## MJI6.21 Cofactor-independent phosphoglycerate mutase in Arabidopsis thaliana

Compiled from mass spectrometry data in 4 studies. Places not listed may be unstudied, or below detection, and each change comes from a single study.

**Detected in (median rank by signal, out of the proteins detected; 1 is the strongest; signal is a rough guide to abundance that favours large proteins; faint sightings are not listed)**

- seed [#1800 of 7800 (1 study)]
- mature pollen [#1300 of 3700 (1 study)]
- seedling [#4600 of 6800 (1 study)]

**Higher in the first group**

- seeds of Arabidopsis thaliana accession Cvi-0 vs seeds of Arabidopsis thaliana accession Col-0 | Cvi-0 vs Col-0, imbibed seeds, monosomal fraction | 2.4x (n=3)